Akkermansia muciniphila rplU (Large ribosomal subunit protein bL21)

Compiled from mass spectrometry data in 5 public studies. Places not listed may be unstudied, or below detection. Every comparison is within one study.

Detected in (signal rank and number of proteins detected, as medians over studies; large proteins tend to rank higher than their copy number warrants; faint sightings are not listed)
• cultured cells: #230 of 1400 (3 studies, 180 to 640)
• feces (Mus musculus with Bacteroides caecimuris with Akkermansia muciniphila): #1100 of 3900 (1 study)

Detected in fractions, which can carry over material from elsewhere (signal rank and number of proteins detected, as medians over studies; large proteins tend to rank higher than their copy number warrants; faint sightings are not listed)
• cultured cells, extracellular vesicles: #13 of 1200 (1 study)
• cultured cells, EV-free supernatant: #210 of 1000 (1 study)

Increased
• added Akkermansia muciniphila vs Bacteroides caecimuris alone, in control mice — feces of gnotobiotic mice colonized with Bacteroides caecimuris — quantified only in wild type, +Akkermansia (n=6)
• added Akkermansia muciniphila vs Bacteroides caecimuris alone, in Hsp60-deleted mice — feces of gnotobiotic mice colonized with Bacteroides caecimuris — quantified only in Hsp60 deletion, +Akkermansia (n=6)

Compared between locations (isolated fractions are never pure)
• extracellular vesicles vs EV-free supernatant — secreted fractions of Akkermansia muciniphila culture medium — 3.6x higher (n=3)